## 10-formyltetrahydrofolate dehydrogenase (aldh1l2), Danio rerio

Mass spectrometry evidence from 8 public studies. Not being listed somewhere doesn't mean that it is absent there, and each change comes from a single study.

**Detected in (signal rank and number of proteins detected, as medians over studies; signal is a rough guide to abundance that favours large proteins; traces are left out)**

• embryo | rank 920 of 7700 (1 study)
• PAC2 cells | rank 960 of 6400 (1 study)
• larva | rank 780 of 3700 (2 studies, 660 to 900)
• larval trunk | rank 1200 of 5700 (1 study)
• liver | rank 1200 of 5200 (1 study)
• atrium | rank 2000 of 5300 (1 study)
• eye | rank 1600 of 2700 (1 study)
• ventricle | rank 2200 of 5000 (1 study)

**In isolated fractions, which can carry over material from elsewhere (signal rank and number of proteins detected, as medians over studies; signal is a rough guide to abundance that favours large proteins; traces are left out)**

• retina photoreceptors, outer segments | rank 82 of 1000 (1 study)

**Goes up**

• eif2b3 knockout vs wild type — deyolked whole zebrafish larvae — 1.4-fold (n=3)